== Pseudomonas aeruginosa Histidinol-phosphate aminotransferase 1 (hisC1) ==

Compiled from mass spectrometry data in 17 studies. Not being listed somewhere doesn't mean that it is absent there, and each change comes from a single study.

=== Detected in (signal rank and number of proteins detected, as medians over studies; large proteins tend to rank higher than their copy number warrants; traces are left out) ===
cultured cells (Pseudomonas aeruginosa with Pseudomonas phage phiKZ); no. 670 of 3000 (2 studies, 620 to 720)
cultured cells (Pseudomonas aeruginosa with Pseudomonas phage WCHPA-P1); no. 880 of 3400 (1 study)
cultured cells; no. 880 of 2700 (14 studies, middle half 730 to 1000)
pellicle biofilm; no. 1000 of 1800 (1 study)
intracellular in epithelial cells (Pseudomonas aeruginosa with Homo sapiens); no. 1900 of 4200 (1 study)

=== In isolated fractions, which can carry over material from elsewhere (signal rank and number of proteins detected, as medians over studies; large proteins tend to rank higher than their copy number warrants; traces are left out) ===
cultured cells, soluble fraction; no. 620 of 2200 (1 study)

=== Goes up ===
nutrient-replete growth vs 48 h nitrogen starvation, in Pseudomonas aeruginosa UCBPP-PA14 cells in MOPS minimal medium: 2.1x (n=4)